pkm Pyruvate kinase PKM, Xenopus laevis [Q92122]

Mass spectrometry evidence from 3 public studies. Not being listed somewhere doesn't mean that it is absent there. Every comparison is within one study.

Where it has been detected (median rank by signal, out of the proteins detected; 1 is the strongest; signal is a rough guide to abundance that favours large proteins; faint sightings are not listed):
* animal cap blastomeres | rank 25 of 740 (1 study)
* oocytes | rank 110 of 5100 (1 study)

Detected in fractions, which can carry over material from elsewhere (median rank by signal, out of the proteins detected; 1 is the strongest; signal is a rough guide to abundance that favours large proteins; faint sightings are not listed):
* egg extract, sucrose gradient fraction | rank 300 of 2000 (1 study)